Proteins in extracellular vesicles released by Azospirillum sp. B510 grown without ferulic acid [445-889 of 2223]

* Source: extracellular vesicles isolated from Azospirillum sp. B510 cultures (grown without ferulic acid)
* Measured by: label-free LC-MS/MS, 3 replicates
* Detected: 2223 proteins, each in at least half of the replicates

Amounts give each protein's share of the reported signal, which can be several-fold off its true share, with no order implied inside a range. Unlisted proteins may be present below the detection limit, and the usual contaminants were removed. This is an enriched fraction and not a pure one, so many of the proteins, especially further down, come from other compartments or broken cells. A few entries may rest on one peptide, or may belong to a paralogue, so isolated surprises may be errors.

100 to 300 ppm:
* aceA, Isocitrate lyase
* acpD, FMN dependent NADH:quinone oxidoreductase
* acsA, Acetoacetyl-CoA synthetase
* adh, Aldehyde-alcohol dehydrogenase
* amn, AMP nucleosidase
* ansB, L-asparaginase
* argI, ornithine carbamoyltransferase
* argJ, Arginine biosynthesis bifunctional protein ArgJ
* aroC, Chorismate synthase
* atpF, ATP synthase subunit b
* atpG, ATP synthase gamma chain
* AZL_000500, Ornithine-acyl[acyl carrier protein] N-acyltransferase
* AZL_002270, site-specific DNA-methyltransferase (adenine-specific)
* AZL_002330, Transcriptional regulator
* AZL_003190, Two-component response regulator
* AZL_004020, Chromosome partition protein Smc
* AZL_004560, Peptidase inhibitor family I36
* AZL_004580, DNA-binding two-component response regulator
* AZL_004830, Iron complex transport system substrate-binding protein
* AZL_007020, Zinc protease
* AZL_007030, Zinc protease
* AZL_007040, DUF3035 domain-containing protein
* AZL_007810, Suppressor of fused protein (SUFU)
* AZL_008180, Peptidase_M16_C domain-containing protein
* AZL_008390, Phage major capsid protein
* AZL_009750, PGA_cap domain-containing protein
* AZL_009900, P-loop containing nucleoside triphosphate hydrolase protein
* AZL_010070, Transcriptional regulatory protein
* AZL_010680, Peptidoglycan-binding domain 1 protein
* AZL_012630, Phasin_2 domain-containing protein
* AZL_012800, Circularly permuted type 2 ATP-grasp protein
* AZL_013290, N-carbamoylputrescine amidase
* AZL_014500, Lipoprotein
* AZL_015050, Two-component response regulator, Fis-type:Nitrogen regulation protein
* AZL_015530, ABC transporter permease
* AZL_016170, Outer membrane protein
* AZL_017100, Pyrrolo-quinoline quinone
* AZL_017280, LytR_C domain-containing protein
* AZL_017370, Cytoplasmic protein
* AZL_018430, Flagellar hook-length control protein
* AZL_019340, Ubiquinone biosynthesis protein
* AZL_019500, tRNA/rRNA cytosine-C5-methylase
* AZL_021090, Simple sugar transport system substrate-binding protein
* AZL_021510, Tail assembly chaperone
* AZL_021530, AMP-dependent synthetase and ligase
* AZL_023650, Dehydrogenase
* AZL_023680, Zn-dependent protease
* AZL_024720, Dienelactone hydrolase
* AZL_024820, Peptidase_S9 domain-containing protein
* AZL_026540, TPR domain protein
* AZL_026660, Tim44 domain-containing protein
* AZL_027380, Type I-U CRISPR-associated protein Cas7
* AZL_027400, HD Cas3-type domain-containing protein
* AZL_027730, Methyltransferase
* AZL_028050, Extracellular ligand-binding receptor
* AZL_028340, Adenosine kinase
* AZL_a00130, Hydrolase
* AZL_a02950, Transcriptional regulator
* AZL_a03290, Transcriptional regulator
* AZL_a03770, Serine protease
* AZL_a05260, Alcohol dehydrogenase (Acceptor)
* AZL_a05560, Glutathione S-transferase
* AZL_a05710, 17kDa_Anti_2 domain-containing protein
* AZL_a08600, ABC transporter substrate-binding protein
* AZL_b04990, phosphoenolpyruvate--protein phosphotransferase
* AZL_b05450, Lysozyme
* AZL_c00570, DUF721 domain-containing protein
* AZL_c00580, DsbA oxidoreductase
* AZL_c04300, cysteine desulfurase
* AZL_d00040, Phage shock protein A
* AZL_d01120, TerB domain-containing protein
* AZL_d02870, Aldehyde dehydrogenase (NAD+)
* AZL_d03840, Dot/Icm T4SS effector
* AZL_e01190, Ferrichrome ABC transporter
* AZL_e01570, Glutathione S-transferase family protein
* AZL_e02080, TPR repeat-containing protein
* AZL_e03020, Multiple sugar transport system substrate-binding protein
* AZL_e03150, UspA-like nucleotide-binding protein
* AZL_e03420, Saccharopine dehydrogenase
* AZL_f01300, SPOR domain-containing protein
* AZL_f01540, TPR_REGION domain-containing protein
* AZL_f01630, TPR repeat-containing protein
* AZL_f01740, TPR repeat-containing protein
* AZOLI_1207, Putative transcriptional regulator, HTH-XRE family
* AZOLI_p10600, Flagellin_D0/D1 domain-containing protein
* bfr, Bacterioferritin
* bipA, 50S ribosomal subunit assembly factor BipA
* carA, Carbamoyl-phosphate synthase small chain
* citE, Citrate lyase beta chain
* coaBC, Coenzyme A biosynthesis bifunctional protein CoaBC
* comL, Outer membrane protein assembly factor BamD
* D3877_13315, Acetyl-CoA C-acetyltransferase
* dapB, 4-hydroxy-tetrahydrodipicolinate reductase
* dapC, N-succinyldiaminopimelate aminotransferase
* DM194_01485, Outer membrane beta-barrel protein
* DM194_25930, 3-hydroxybutyryl-CoA dehydrogenase
* EJ903_13525, prephenate dehydratase
* era
* fabH, Beta-ketoacyl-[acyl-carrier-protein] synthase III
* fadL, Long-chain fatty acid transport protein
* flgB, Flagellar basal body rod protein FlgB
* flgC, Flagellar basal-body rod protein FlgC
* flgG, Flagellar basal-body rod protein FlgG
* folE, GTP cyclohydrolase 1
* frr, Ribosome-recycling factor
* ftsZ, Cell division protein FtsZ
* fumC, Fumarate hydratase class II
* FZ942_24080, Periplasmic serine endoprotease DegP-like
* FZ942_26050, Site-specific integrase
* FZ983_10745, Winged helix-turn-helix transcriptional regulator
* gcvPB, glycine dehydrogenase (aminomethyl-transferring)
* glgC, Glucose-1-phosphate adenylyltransferase
* glmM, Phosphoglucosamine mutase
* glmU, Bifunctional protein GlmU
* glyA, Serine hydroxymethyltransferase
* glyQ, Glycine--tRNA ligase alpha subunit
* gpm, 2,3-bisphosphoglycerate-independent phosphoglycerate mutase
* hflC, Protein HflC
* hfq, RNA-binding protein Hfq
* hipO, Hippurate hydrolase
* hisD, Histidinol dehydrogenase
* hisG, ATP phosphoribosyltransferase
* hisZ, ATP phosphoribosyltransferase regulatory subunit
* hslU, ATP-dependent protease ATPase subunit HslU
* ispH, 4-hydroxy-3-methylbut-2-enyl diphosphate reductase
* kdtB, Phosphopantetheine adenylyltransferase
* leuB, 3-isopropylmalate dehydrogenase
* ligB, DNA ligase
* livK, Branched-chain amino acid transport system substrate-binding protein
* lysA, Diaminopimelate decarboxylase
* lysS, Lysine--tRNA ligase
* minE, Cell division topological specificity factor
* murC, UDP-N-acetylmuramate--L-alanine ligase
* murF, UDP-N-acetylmuramoyl-tripeptide--D-alanyl-D-alanine ligase
* nadA, Quinolinate synthase
* nemA, N-ethylmaleimide reductase
* nrdR, Transcriptional repressor NrdR
* nuoD, NADH-quinone oxidoreductase subunit D
* nusB, Transcription antitermination protein NusB
* oxa1, Membrane protein insertase YidC
* pcm, Protein-L-isoaspartate O-methyltransferase
* pepP, X-Pro aminopeptidase
* pheA, prephenate dehydratase
* phoU, Phosphate-specific transport system accessory protein PhoU
* pnp, Polyribonucleotide nucleotidyltransferase
* polA, DNA polymerase I
* ppiD, Parvulin-like PPIase
* ppk, Polyphosphate kinase
* psuG, Pseudouridine-5'-phosphate glycosidase
* purT, Formate-dependent phosphoribosylglycinamide formyltransferase
* rfbA, Glucose-1-phosphate thymidylyltransferase
* rimO, Ribosomal protein S12 methylthiotransferase RimO
* rph, Ribonuclease PH
* rplB, 50S ribosomal protein L2
* rpoD, RNA polymerase sigma factor RpoD
* SAMN02982994_4341, 2-oxoglutarate dehydrogenase E1 component
* sdhD, Succinate dehydrogenase hydrophobic membrane anchor subunit
* secB, Protein-export protein SecB
* secD, Protein translocase subunit SecD
* senC, Copper chaperone SCO1
* serC, phosphoserine transaminase
* serS, Serine--tRNA ligase
* sua5, Threonylcarbamoyl-AMP synthase
* sufB, Fe-S cluster assembly protein
* sufD, Fe-S cluster assembly protein
* tauA, Sulfonate/nitrate/taurine transport system substrate-binding protein
* thrC, Threonine synthase
* tldD, TldD protein
* topA, DNA topoisomerase 1
* trpA, Tryptophan synthase alpha chain
* trpS, Tryptophan--tRNA ligase
* trxB, Ferredoxin--NADP reductase
* TSA6c_15015, S-(hydroxymethyl)glutathione dehydrogenase
* TSH20_21130, Outer membrane beta-barrel protein
* TSO352_02940, Flagellar basal body protein
* TSO352_10795, Transcriptional regulator
* TSO5_22965, Chemotaxis protein CheY
* TSO5_29440, Flagellin_D0/D1 domain-containing protein
* ureC, Urease subunit alpha
* ushA, 5'-nucleotidase
* uvrA, UvrABC system protein A
* vacJ, Lipoprotein
* valS, Valine--tRNA ligase
* VY88_24050, Flagellin
* yajC, Sec translocon accessory complex subunit YajC
* ybbN, Thioredoxin
* ybgC, Tol-pal system-associated acyl-CoA thioesterase
* ychF, Ribosome-binding ATPase YchF
* yegD, Hypothetical chaperone protein

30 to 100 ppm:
* A6A40_00055, Spermidine/putrescine ABC transporter substrate-binding protein
* A6A40_07635, HU family DNA-binding protein
* acdS, 1-aminocyclopropane-1-carboxylate deaminase
* acpP, Acyl carrier protein
* adeC, Adenine deaminase
* argD, Acetylornithine aminotransferase
* aspC, Aspartate aminotransferase
* AZL_000320, ABC transporter ATP-binding protein
* AZL_001050, Arabinose-5-phosphate isomerase
* AZL_001380, HTH cro/C1-type domain-containing protein
* AZL_001630, Signaling protein
* AZL_001700, Invasion associated locus B family protein
* AZL_001840, Tail assembly chaperone
* AZL_002190, Glyoxylate reductase
* AZL_002420, Transcriptional regulator
* AZL_002550, 2OG-FeII_Oxy_3 domain-containing protein
* AZL_002580, Transcriptional regulator
* AZL_003960, Alpha/beta hydrolase
* AZL_004220, Phasin_2 domain-containing protein
* AZL_004270, Peptide/nickel transport system substrate-binding protein
* AZL_004280, Periplasmic binding protein
* AZL_004300, histidinol-phosphatase
* AZL_004390, UPF0229 protein AZL_004390
* AZL_004400, SpoVR family protein
* AZL_005270, Mobilization protein MobC
* AZL_006100, Iron(III) transport system substrate-binding protein
* AZL_006920, D-alanyl-D-alanine carboxypeptidase
* AZL_007510, Methyl-accepting chemotaxis protein
* AZL_008970
* AZL_009990, Universal stress protein UspA-like nucleotide-binding protein
* AZL_010920, Aminotransferase
* AZL_012350, Metal-dependent carboxypeptidase
* AZL_012730, Transcriptional regulator
* AZL_012810, Alpha-E domain-containing protein
* AZL_013520, Glutathione S-transferase
* AZL_013750, DUF192 domain-containing protein
* AZL_013940, SLT domain-containing protein
* AZL_014130, Lytic transglycosylase
* AZL_014300, Transglutaminase
* AZL_014810, Ppx/GppA phosphatase
* AZL_014970, Universal stress protein UspA-like nucleotide-binding protein
* AZL_015140, Oligoketide cyclase/lipid transport protein
* AZL_015780, AB hydrolase-1 domain-containing protein
* AZL_016370, ATP-dependent RNA helicase
* AZL_016990, Short-chain dehydrogenase/reductase SDR
* AZL_017210, Transposase
* AZL_017550, Lytic murein transglycosylase
* AZL_018210, Extracytoplasmic solute receptor protein
* AZL_018500, Enoyl-CoA hydratase
* AZL_019420, Cobalamin synthesis protein
* AZL_019680, Two-component response regulator
* AZL_021320, Metallo-beta-lactamase
* AZL_022750, Signal peptide protein
* AZL_023160, Polyhydroxyalkanoate synthesis repressor
* AZL_023660, Aminotransferase
* AZL_023670, Gamma-glutamyltranspeptidase
* AZL_023760, Ribonuclease T2
* AZL_023960, Methyltransferase
* AZL_025080, Partition-related protein
* AZL_025390, LPD22 domain-containing protein
* AZL_025470, Phage head-tail connector protein
* AZL_025620, Parvulin-like PPIase
* AZL_026900, GCN5-related N-acetyltransferase
* AZL_028180, TAP domain protein
* AZL_028360, Polymer-forming cytoskeletal protein
* AZL_028580, YlxR domain-containing protein
* AZL_a00210, Murein L,D-transpeptidase
* AZL_a02690, Poly(3-hydroxybutyrate) depolymerase
* AZL_a02900, Two-component response regulator
* AZL_a03240, DUF3108 domain-containing protein
* AZL_a03590, BON domain-containing protein
* AZL_a04100, Signal peptide protein
* AZL_a04580, AAA ATPase, central domain protein
* AZL_a04840, ABC transporter substrate-binding protein
* AZL_a06400, Extracytoplasmic solute receptor protein
* AZL_a06660, Helicase C-terminal domain-containing protein
* AZL_a07740, Iron complex outermembrane recepter protein
* AZL_b03320, Serine 3-dehydrogenase
* AZL_b03610, Alginate_exp domain-containing protein
* AZL_b03920, Aminotransferase
* AZL_b05350, DUF4255 domain-containing protein
* AZL_b05390, Minor tail protein M
* AZL_b05400, Phage minor tail protein L
* AZL_b06130, DUF1329 domain-containing protein
* AZL_c00200, Extracytoplasmic solute receptor protein
* AZL_c00490, Acyl-CoA dehydrogenase domain protein
* AZL_c01550, ABC transporter periplasmic solute-binding protein
* AZL_c02350, Methyltransferase
* AZL_c02530, Peptidase_M75 domain-containing protein
* AZL_c02630, phosphoenolpyruvate--protein phosphotransferase
* AZL_c04130, Transcriptional regulator
* AZL_c04560, Hemolysin-type calcium-binding region
* AZL_d02570, Two-component response regulator
* AZL_d03960, PNPLA domain-containing protein
* AZL_d04250, DoxX family protein
* AZL_d04750, NADPH dehydrogenase
* AZL_d05150, Aldo/keto reductase
* AZL_e00060, D-isomer specific 2-hydroxyacid dehydrogenase
* AZL_e01850, 2-keto-4-pentenoate hydratase
* AZL_e01900, DUF4226 domain-containing protein
* AZL_e02470, Glutathione S-transferase
* AZL_e03550, SNF2 family DNA/RNA helicase
* AZL_e03750, Molybdenum storage protein beta subunit
* AZL_e04090, Fatty acid CoA ligase
* AZL_f00050, Sugar nucleotide epimerase/dehydratase
* AZL_f00350, dTDP-4-dehydrorhamnose 3,5-epimerase
* AZL_f00370, Radical SAM domain-containing protein
* AZL_f00500, 17 kDa surface antigen
* AZL_f00990, TPR_REGION domain-containing protein
* AZL_f01380, dTDP-4-dehydrorhamnose epimerase
* AZL_f01670, Glycosyltransferase
* AZL_f01680, TPR repeat-containing protein
* AZL_f01760, ANK_REP_REGION domain-containing protein
* AZOLI_p40099, Endoglucanase (Cellulase, modular protein)
* bcp, Thioredoxin peroxidase
* BHW58_07835, Peripla_BP_6 domain-containing protein
* bztD, General L-amino acid transport system ATP-binding protein
* cbiC, Precorrin-8X methylmutase
* ccoO, Cb-type cytochrome C oxidase subunit II
* ccoP, Cbb3-type cytochrome c oxidase subunit
* cheR, Chemotaxis protein methyltransferase
* clpQ, ATP-dependent protease subunit HslV
* cmk, Cytidylate kinase
* coaX, Type III pantothenate kinase
* cobT, Nicotinate-nucleotide--dimethylbenzimidazole phosphoribosyltransferase
* CRT60_17120, Flagellin
* CRT60_23395, Inorganic triphosphatase
* CRT60_31765, Phasin_2 domain-containing protein
* cysA, Sulfate transport system ATP-binding protein
* cysE, Serine acetyltransferase
* cysQ, 3'(2'),5'-bisphosphate nucleotidase CysQ
* D3877_27275, Thiol:disulfide oxidoreductase
* dapA, 4-hydroxy-tetrahydrodipicolinate synthase
* dapF, Diaminopimelate epimerase
* ddlA, D-alanine--D-alanine ligase
* dnaB, Replicative DNA helicase
* dnaX, DNA polymerase III subunit gamma/tau
* E6C67_25815, Dihydrolipoyl dehydrogenase
* E6C67_32865, PHB domain-containing protein
* E6C72_00525, ABC transporter ATP-binding protein
* E6C72_00630, NADH-quinone oxidoreductase subunit M
* E6C72_09070, Parvulin-like PPIase
* EJ903_06545, Flagellin_D0/D1 domain-containing protein
* EJ903_06965, Flagellin
* EJ903_19240, Alpha-galactosidase
* EJ903_25090, Type 1 glutamine amidotransferase domain-containing protein
* EJ913_24140, GNAT family N-acetyltransferase
* fabD, Malonyl CoA-acyl carrier protein transacylase
* fadA, Acetyl-CoA acyltransferase
* fadB, 3-hydroxyacyl-CoA dehydrogenase
* FBZ85_11954, Propionyl-CoA carboxylase carboxyltransferase subunit
* FHW79_003960, ATP-dependent Clp protease ATP-binding subunit ClpA
* fliM, Flagellar motor switch protein FliM
* fmt, Methionyl-tRNA formyltransferase
* folC, Dihydrofolate synthase/folylpolyglutamate synthase
* ftsY, Signal recognition particle receptor FtsY
* fumB, Fumarate hydratase class I
* FZ942_05605, ABC-F family ATP-binding cassette domain-containing protein
* FZ942_18290, Polyprenyl synthetase family protein
* FZ942_23685, Homospermidine synthase
* FZ942_27310, Flagellin
* garR, 2-hydroxy-3-oxopropionate reductase
* gcvPA, Probable glycine dehydrogenase (decarboxylating) subunit 1
* gid, Methylenetetrahydrofolate--tRNA-(uracil-5-)-methyltransferase TrmFO
* glnD, Bifunctional uridylyltransferase/uridylyl-removing enzyme
* glrX5, Glutaredoxin
* gmhA, Phosphoheptose isomerase
* gpt, Xanthine-guanine phosphoribosyltransferase
* gstA, Glutathione transferase GstA
* hemC, Porphobilinogen deaminase
* hemE, Uroporphyrinogen decarboxylase
* hemF, Oxygen-dependent coproporphyrinogen-III oxidase
* hflB, ATP-dependent zinc metalloprotease FtsH
* hisI, Phosphoribosyl-AMP cyclohydrolase
* hrcA, Heat-inducible transcription repressor HrcA
* hspE1, Co-chaperonin GroES
* htrA, Periplasmic serine endoprotease DegP-like
* HUE56_22720, Flagellar hook-associated protein 1
* HUE56_25055, MinD/ParA family protein
* hutU, Urocanate hydratase
* hypB, Hydrogenase nickel incorporation protein
* ihfA, Integration host factor subunit alpha
* imp, LPS-assembly protein LptD
* infA, Translation initiation factor IF-1
* infC, Translation initiation factor IF-3
* iolA, Methylmalonate-semialdehyde dehydrogenase
* ispA, Geranyltranstransferase
* kdsA, 2-dehydro-3-deoxyphosphooctonate aldolase
* lptB, LPS export ABC transporter ATP-binding protein
* ltaA, L-threonine aldolase
* map, Methionine aminopeptidase
* menD, 2-succinyl-5-enolpyruvyl-6-hydroxy-3-cyclohexene-1-carboxylate synthase
* minC, Probable septum site-determining protein MinC
* moxR, MoxR-like ATPase
* mrcA, Penicillin-binding protein 1A
* murD, UDP-N-acetylmuramoylalanine--D-glutamate ligase
* murE, UDP-N-acetylmuramoyl-L-alanyl-D-glutamate--2,6-diaminopimelate ligase
* ntrB, histidine kinase
* ntrC, DNA-binding transcriptional regulator NtrC
* nuoC, NADH-quinone oxidoreductase subunit C
* nuoE, NADH dehydrogenase I chain E
* panC, Pantothenate synthetase
* parC, DNA topoisomerase 4 subunit A
* pcrA, DNA helicase
* ppa, Inorganic pyrophosphatase
* proC, Pyrroline-5-carboxylate reductase
* proX, Glycine betaine/proline transport system substrate-binding protein
* prs, Ribose-phosphate pyrophosphokinase
* prsA, Ribose-phosphate pyrophosphokinase
* punA, Purine nucleoside phosphorylase
* purA, Adenylosuccinate synthetase
* purK, N5-carboxyaminoimidazole ribonucleotide synthase
* pyrC, Dihydroorotase
* pyrD, Dihydroorotate dehydrogenase (quinone)
* pyrF, Orotidine 5'-phosphate decarboxylase
* qor, NADPH2:quinone reductase
* rfaD, ADP-L-glycero-D-manno-heptose-6-epimerase
* rfbB, dTDP-glucose 4,6-dehydratase
* rho, Transcription termination factor Rho
* ribE, Riboflavin synthase alpha chain
* ribF, Riboflavin biosynthesis protein
* rimP, Ribosome maturation factor RimP
* rluB, Pseudouridine synthase
* rluC, Pseudouridine synthase
* rplU, 50S ribosomal protein L21
* rpoH, RNA polymerase sigma factor RpoH
* ruvA, Holliday junction ATP-dependent DNA helicase RuvA
* SAMN02982917_4479, Peptidyl-prolyl cis-trans isomerase
* SAMN02982917_6631, Amino acid/amide ABC transporter substrate-binding protein, HAAT family
* SAMN02982994_0713, Electron transfer flavoprotein-ubiquinone oxidoreductase
* SAMN05880556_1011056, histidine kinase
* SAMN05880556_109117, mannose-1-phosphate guanylyltransferase
* secY, Protein translocase subunit SecY
* sp[13]
* sp[5]
* surE, 5'-nucleotidase SurE
* tauB, Sulfonate/nitrate/taurine transport system ATP-binding protein
* tdcB, Threonine dehydratase
* tkt, Transketolase
* tmpC, Basic membrane protein A and related proteins
* trpD, Anthranilate phosphoribosyltransferase
* trpE, Anthranilate synthase component 1
* TSH64_30990, FecR family protein
* TSO352_13805, Transcriptional regulator
* TSO352_28630, 2-hydroxyacid dehydrogenase
* TSO5_00875, Nitrogen regulatory protein P-II
* TSO5_09875, Cyclopropane-fatty-acyl-phospholipid synthase
* TSO5_21555, Enoyl-[acyl-carrier-protein] reductase
* ubiD, 3-octaprenyl-4-hydroxybenzoate carboxy-lyase
* ubiG, Ubiquinone biosynthesis O-methyltransferase
* uvrB, UvrABC system protein B
* VY88_32820, Putrescine-binding periplasmic protein
* wrbA, NAD(P)H dehydrogenase (quinone)
* xdhB, Xanthine dehydrogenase
* xthA, Exodeoxyribonuclease III
* yhgI, Thioredoxin